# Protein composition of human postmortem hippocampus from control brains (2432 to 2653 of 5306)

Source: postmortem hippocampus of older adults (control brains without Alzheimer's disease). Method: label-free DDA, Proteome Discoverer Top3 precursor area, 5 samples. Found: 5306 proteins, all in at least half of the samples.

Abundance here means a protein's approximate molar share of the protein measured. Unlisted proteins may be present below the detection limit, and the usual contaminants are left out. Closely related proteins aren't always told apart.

rank	gene	protein	abundance (ppm)	seen in
2432	HNRNPDL	Heterogeneous nuclear ribonucleoprotein D-like	37	5/5
2433	CHMP7	Charged multivesicular body protein 7	37	5/5
2434	PMPCB	Mitochondrial-processing peptidase subunit beta	37	5/5
2435	TSC1	Hamartin	37	5/5
2436	PLD1	Phospholipase D1	37	5/5
2437	TOMM22	Mitochondrial import receptor subunit TOM22 homolog	37	5/5
2438	GUCY1A1	Guanylate cyclase soluble subunit alpha-1	37	5/5
2439	TRIM36	E3 ubiquitin-protein ligase TRIM36	37	5/5
2440	SNRPD1	Small nuclear ribonucleoprotein Sm D1	37	5/5
2441	PLXNC1	Plexin-C1	37	5/5
2442	PTPN9	Tyrosine-protein phosphatase non-receptor type 9	37	5/5
2443	ADCY1	Adenylate cyclase type 1	37	5/5
2444	APBB1	Amyloid beta precursor protein binding family B member 1	37	5/5
2445	ACOX1	Peroxisomal acyl-coenzyme A oxidase 1	37	5/5
2446	SSB	Lupus La protein	37	5/5
2447	USP32	Ubiquitin carboxyl-terminal hydrolase 32	37	5/5
2448	RAB5A	Ras-related protein Rab-5A	37	5/5
2449	NSFL1C	NSFL1 cofactor p47	37	5/5
2450	MAEA	E3 ubiquitin-protein transferase MAEA	37	5/5
2451	ABCB8	Mitochondrial potassium channel ATP-binding subunit	37	5/5
2452	MRPL4	Large ribosomal subunit protein uL4m	37	5/5
2453	CAPN5	Calpain-5	37	5/5
2454	MAP4	Microtubule-associated protein 4	37	5/5
2455	SORBS1	Sorbin and SH3 domain-containing protein 1	36	5/5
2456	CCK	Cholecystokinin	36	5/5
2457	TOR1AIP1	Torsin-1A-interacting protein 1	36	5/5
2458	CDC42BPA	Serine/threonine-protein kinase MRCK alpha	36	5/5
2459	ACSF3	Malonate--CoA ligase ACSF3, mitochondrial	36	5/5
2460	BLVRA	Biliverdin reductase A	36	5/5
2461	VPS16	Vacuolar protein sorting-associated protein 16 homolog	36	5/5
2462	DAGLA	Diacylglycerol lipase-alpha	36	5/5
2463	AGT	Angiotensinogen	36	5/5
2464	TBCK	TBC domain-containing protein kinase-like protein	36	5/5
2465	B2M	Beta-2-microglobulin	36	5/5
2466	SEZ6L	Seizure 6-like protein	36	5/5
2467	PITPNC1	Cytoplasmic phosphatidylinositol transfer protein 1	36	5/5
2468	OGFR	Opioid growth factor receptor	36	5/5
2469	BCAT1	Branched-chain-amino-acid aminotransferase, cytosolic	36	5/5
2470	MAP3K5	Mitogen-activated protein kinase kinase kinase 5	36	5/5
2471	EIF2S3	Eukaryotic translation initiation factor 2 subunit 3	36	5/5
2472	LRRC4B	Leucine-rich repeat-containing protein 4B	36	5/5
2473	EFR3B	Protein EFR3 homolog B	36	5/5
2474	ERGIC1	Endoplasmic reticulum-Golgi intermediate compartment protein 1	36	5/5
2475	VTI1B	Vesicle transport through interaction with t-SNAREs homolog 1B	36	5/5
2476	DMWD	Dystrophia myotonica WD repeat-containing protein	36	5/5
2477	STRN3	Striatin-3	36	5/5
2478	MTAP	S-methyl-5'-thioadenosine phosphorylase	36	5/5
2479	HNRNPH1	Heterogeneous nuclear ribonucleoprotein H	36	5/5
2480	NT5C	5'(3')-deoxyribonucleotidase, cytosolic type	36	5/5
2481	NUP205	Nuclear pore complex protein Nup205	36	5/5
2482	APOB	Apolipoprotein B-100	36	5/5
2483	CARHSP1	Calcium-regulated heat-stable protein 1	36	5/5
2484	PDCD4	Programmed cell death protein 4	36	5/5
2485	KNDC1	Kinase non-catalytic C-lobe domain-containing protein 1	36	5/5
2486	UCHL5	Ubiquitin carboxyl-terminal hydrolase isozyme L5	36	5/5
2487	MMAB	Corrinoid adenosyltransferase MMAB	36	5/5
2488	RABGEF1	Rab5 GDP/GTP exchange factor	36	5/5
2489	FCHO1	F-BAR domain only protein 1	35	5/5
2490	ILDR2	Immunoglobulin-like domain-containing receptor 2	35	5/5
2491	ADGRB1	Adhesion G protein-coupled receptor B1	35	5/5
2492	MEAK7	MTOR-associated protein MEAK7	35	5/5
2493	SARM1	NAD(+) hydrolase SARM1	35	5/5
2494	KSR2	Kinase suppressor of Ras 2	35	5/5
2495	HNMT	Histamine N-methyltransferase	35	5/5
2496	SRSF4	Serine/arginine-rich splicing factor 4	35	5/5
2497	UBA5	Ubiquitin-like modifier-activating enzyme 5	35	5/5
2498	KIF5A	Kinesin heavy chain isoform 5A	35	5/5
2499	PTGR3	Prostaglandin reductase 3	35	5/5
2500	ANO10	Anoctamin-10	35	5/5
2501	PITPNA	Phosphatidylinositol transfer protein alpha isoform	35	5/5
2502	PSMA2	Proteasome subunit alpha type-2	35	5/5
2503	PSMB4	Proteasome subunit beta type-4	35	5/5
2504	NIF3L1	NIF3-like protein 1	35	5/5
2505	ECPAS	Proteasome adapter and scaffold protein ECM29	35	5/5
2506	FXYD6	FXYD domain-containing ion transport regulator 6	35	4/5
2507	UBA6	Ubiquitin-like modifier-activating enzyme 6	35	5/5
2508	FBN1	Fibrillin-1	35	5/5
2509	AKAP5	A-kinase anchor protein 5	35	5/5
2510	MAST3	Microtubule-associated serine/threonine-protein kinase 3	35	5/5
2511	GPC1	Glypican-1	35	5/5
2512	CTNNBL1	Beta-catenin-like protein 1	35	5/5
2513	PPOX	Protoporphyrinogen oxidase	35	5/5
2514	NDRG3	Protein NDRG3	35	5/5
2515	SAA1	Serum amyloid A-1 protein	35	5/5
2516	ATP11A	Phospholipid-transporting ATPase IH	35	5/5
2517	TCOF1	Treacle protein	35	5/5
2518	ARFIP2	Arfaptin-2	34	5/5
2519	SUN2	SUN domain-containing protein 2	34	5/5
2520	SLC20A2	Sodium-dependent phosphate transporter 2	34	5/5
2521	RPS2	Small ribosomal subunit protein uS5	34	5/5
2522	STRN4	Striatin-4	34	5/5
2523	EVI5L	EVI5-like protein	34	5/5
2524	WDR26	WD repeat-containing protein 26	34	5/5
2525	PLEC	Plectin	34	5/5
2526	ASAP1	Arf-GAP with SH3 domain, ANK repeat and PH domain-containing protein 1	34	5/5
2527	NUDCD2	NudC domain-containing protein 2	34	5/5
2528	THRAP3	Thyroid hormone receptor-associated protein 3	34	5/5
2529	SARNP	SAP domain-containing ribonucleoprotein	34	5/5
2530	TRA2A	Transformer-2 protein homolog alpha	34	5/5
2531	CHN1	N-chimaerin	34	5/5
2532	REPS2	RalBP1-associated Eps domain-containing protein 2	34	5/5
2533	PRDX5	Peroxiredoxin-5, mitochondrial	34	5/5
2534	NRBP2	Nuclear receptor-binding protein 2	34	5/5
2535	HSPB6	Heat shock protein beta-6	34	5/5
2536	CDH4	Cadherin-4	34	5/5
2537	PDE4B	3',5'-cyclic-AMP phosphodiesterase 4B	34	5/5
2538	MRPL27	Large ribosomal subunit protein bL27m	34	5/5
2539	ACAP2	Arf-GAP with coiled-coil, ANK repeat and PH domain-containing protein 2	34	5/5
2540	PTPN1	Tyrosine-protein phosphatase non-receptor type 1	34	5/5
2541	GANAB	Neutral alpha-glucosidase AB	34	5/5
2542	LRRC57	Leucine-rich repeat-containing protein 57	34	5/5
2543	KATNAL1	Katanin p60 ATPase-containing subunit A-like 1	34	5/5
2544	GRN	Progranulin	34	5/5
2545	SNX29	Sorting nexin-29	34	5/5
2546	RAE1	mRNA export factor RAE1	34	5/5
2547	CADPS	Calcium-dependent secretion activator 1	34	5/5
2548	DHX36	ATP-dependent DNA/RNA helicase DHX36	34	5/5
2549	STX6	Syntaxin-6	33	5/5
2550	HTRA2	Serine protease HTRA2, mitochondrial	33	5/5
2551	SNRPA1	U2 small nuclear ribonucleoprotein A'	33	5/5
2552	PDE1C	Dual specificity calcium/calmodulin-dependent 3',5'-cyclic nucleotide phosphodiesterase 1C	33	5/5
2553	TMEM106B	Transmembrane protein 106B	33	5/5
2554	NLN	Neurolysin, mitochondrial	33	5/5
2555	FGFR3	Fibroblast growth factor receptor 3	33	5/5
2556	ZRANB2	Zinc finger Ran-binding domain-containing protein 2	33	5/5
2557	PRXL2A	Peroxiredoxin-like 2A	33	5/5
2558	ALDH18A1	Delta-1-pyrroline-5-carboxylate synthase	33	5/5
2559	FXR2	RNA-binding protein FXR2	33	5/5
2560	TTC39C	Tetratricopeptide repeat protein 39C	33	5/5
2561	PTPN11	Tyrosine-protein phosphatase non-receptor type 11	33	5/5
2562	ACSL4	Long-chain-fatty-acid--CoA ligase 4	33	5/5
2563	CFL2	Cofilin-2	33	5/5
2564	PDF	Peptide deformylase, mitochondrial	33	5/5
2565	UMPS	Uridine 5'-monophosphate synthase	33	5/5
2566	KIAA1549L	UPF0606 protein KIAA1549L	33	5/5
2567	ITGA7	Integrin alpha-7	33	5/5
2568	THNSL1	Threonine synthase-like 1	33	5/5
2569	SNX32	Sorting nexin-32	33	5/5
2570	GABRB1	Gamma-aminobutyric acid receptor subunit beta-1	33	5/5
2571	CROCC	Rootletin	33	5/5
2572	PMM1	Phosphomannomutase 1	33	5/5
2573	CMPK2	UMP-CMP kinase 2, mitochondrial	33	5/5
2574	SNX18	Sorting nexin-18	33	5/5
2575	ROBO1	Roundabout homolog 1	32	5/5
2576	AGFG2	Arf-GAP domain and FG repeat-containing protein 2	32	5/5
2577	NCK2	Cytoplasmic protein NCK2	32	5/5
2578	PAK3	Serine/threonine-protein kinase PAK 3	32	5/5
2579	GABARAPL2	Gamma-aminobutyric acid receptor-associated protein-like 2	32	5/5
2580	MBP	Myelin basic protein	32	5/5
2581	GMPS	GMP synthase [glutamine-hydrolyzing]	32	5/5
2582	KLHL26	Kelch-like protein 26	32	5/5
2583	PDK2	[Pyruvate dehydrogenase (acetyl-transferring)] kinase isozyme 2, mitochondrial	32	5/5
2584	ABCB1	ATP-dependent translocase ABCB1	32	5/5
2585	NCS1	Neuronal calcium sensor 1	32	5/5
2586	PIKFYVE	1-phosphatidylinositol 3-phosphate 5-kinase	32	5/5
2587	KSR1	Kinase suppressor of Ras 1	32	5/5
2588	BROX	BRO1 domain-containing protein BROX	32	5/5
2589	CACNB4	Voltage-dependent L-type calcium channel subunit beta-4	32	5/5
2590	BAG5	BAG family molecular chaperone regulator 5	32	5/5
2591	TMEM33	Transmembrane protein 33	32	5/5
2592	TMEM9B	Transmembrane protein 9B	32	5/5
2593	MPRIP	Myosin phosphatase Rho-interacting protein	32	5/5
2594	FRY	Protein furry homolog	32	5/5
2595	MANF	Mesencephalic astrocyte-derived neurotrophic factor	32	5/5
2596	ABCF2	ATP-binding cassette sub-family F member 2	32	5/5
2597	AGPAT4	1-acyl-sn-glycerol-3-phosphate acyltransferase delta	32	5/5
2598	AP2A2	AP-2 complex subunit alpha-2	32	5/5
2599	ABCF1	ATP-binding cassette sub-family F member 1	32	5/5
2600	TM7SF2	Delta(14)-sterol reductase TM7SF2	32	5/5
2601	ITIH2	Inter-alpha-trypsin inhibitor heavy chain H2	32	5/5
2602	AIMP2	Aminoacyl tRNA synthase complex-interacting multifunctional protein 2	32	5/5
2603	FUBP3	Far upstream element-binding protein 3	32	5/5
2604	USP11	Ubiquitin carboxyl-terminal hydrolase 11	32	5/5
2605	SLC16A1	Monocarboxylate transporter 1	32	5/5
2606	ATL2	Atlastin-2	32	5/5
2607	RAB8A	Ras-related protein Rab-8A	31	5/5
2608	WIPF2	WAS/WASL-interacting protein family member 2	31	5/5
2609	RNF214	RING finger protein 214	31	5/5
2610	TTC9B	Tetratricopeptide repeat protein 9B	31	5/5
2611	SEL1L	Protein sel-1 homolog 1	31	5/5
2612	OPHN1	Oligophrenin-1	31	5/5
2613	GGA3	ADP-ribosylation factor-binding protein GGA3	31	5/5
2614	DENND5B	DENN domain-containing protein 5B	31	5/5
2615	PRPH	Peripherin	31	5/5
2616	RRBP1	Ribosome-binding protein 1	31	5/5
2617	HRAS	GTPase HRas	31	5/5
2618	RAP2A	Ras-related protein Rap-2a	31	5/5
2619	RPS26	Small ribosomal subunit protein eS26	31	5/5
2620	MAPK8IP1	C-Jun-amino-terminal kinase-interacting protein 1	31	5/5
2621	PACSIN3	Protein kinase C and casein kinase substrate in neurons protein 3	31	5/5
2622	NOL3	Nucleolar protein 3	31	5/5
2623	SF3A3	Splicing factor 3A subunit 3	31	5/5
2624	MYL6	Myosin light polypeptide 6	31	5/5
2625	CPT1C	Palmitoyl thioesterase CPT1C	31	5/5
2626	RUVBL1	RuvB-like 1	31	5/5
2627	FCGBP	IgGFc-binding protein	31	5/5
2628	AARS2	Alanine--tRNA ligase, mitochondrial	31	5/5
2629	SEC62	Translocation protein SEC62	31	5/5
2630	PLA2G6	85/88 kDa calcium-independent phospholipase A2	31	5/5
2631	RNF170	E3 ubiquitin-protein ligase RNF170	31	5/5
2632	FOLH1	Glutamate carboxypeptidase 2	31	5/5
2633	CD163	Scavenger receptor cysteine-rich type 1 protein M130	31	5/5
2634	LRRFIP2	Leucine-rich repeat flightless-interacting protein 2	31	5/5
2635	ITGB1	Integrin beta-1	31	5/5
2636	U2AF1	Splicing factor U2AF 35 kDa subunit	31	5/5
2637	SLC25A13	Electrogenic aspartate/glutamate antiporter SLC25A13, mitochondrial	31	5/5
2638	DGKH	Diacylglycerol kinase eta	31	5/5
2639	GABRB2	Gamma-aminobutyric acid receptor subunit beta-2	31	5/5
2640	JAM2	Junctional adhesion molecule B	31	5/5
2641	FBXO21	F-box only protein 21	31	5/5
2642	SERPINH1	Serpin H1	31	5/5
2643	PDP1	[Pyruvate dehydrogenase [acetyl-transferring]]-phosphatase 1, mitochondrial	31	5/5
2644	SOD3	Extracellular superoxide dismutase [Cu-Zn]	31	5/5
2645	GTF2I	General transcription factor II-I	30	5/5
2646	SF3A1	Splicing factor 3A subunit 1	30	5/5
2647	PRPF19	Pre-mRNA-processing factor 19	30	5/5
2648	EML2	Echinoderm microtubule-associated protein-like 2	30	5/5
2649	RBM25	RNA-binding protein 25	30	5/5
2650	PPP2R5B	Serine/threonine-protein phosphatase 2A 56 kDa regulatory subunit beta isoform	30	5/5
2651	MRPS7	Small ribosomal subunit protein uS7m	30	5/5
2652	DGKB	Diacylglycerol kinase beta	30	5/5
2653	FRMD4A	FERM domain-containing protein 4A	30	5/5